TG 40:4

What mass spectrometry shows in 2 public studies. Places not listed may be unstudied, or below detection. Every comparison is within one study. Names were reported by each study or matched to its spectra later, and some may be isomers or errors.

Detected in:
* liver (Mus musculus); 1 study
* inguinal adipose tissue (Mus musculus); 1 study
* perigonadal adipose tissue (Mus musculus); 1 study